# rab32a Ras-related protein Rab in Danio rerio

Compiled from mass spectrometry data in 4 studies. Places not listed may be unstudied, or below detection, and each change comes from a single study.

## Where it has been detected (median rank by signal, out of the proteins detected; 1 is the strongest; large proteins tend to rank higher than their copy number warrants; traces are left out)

• PAC2 cells	#1700 of 6400 (1 study)
• larva	#2200 of 6000 (1 study)
• eye	#1600 of 2700 (1 study)
• larval trunk	#3200 of 5700 (1 study)

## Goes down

• zebrafish PAC2 embryonic cell line cultured cells | day 28 (late stationary phase) vs day 4 (early exponential phase) | 2.2× (n=3)
• zebrafish PAC2 embryonic cell line cultured cells | day 18 (early stationary phase) vs day 7 (mid-exponential phase) | 1.6× (n=3)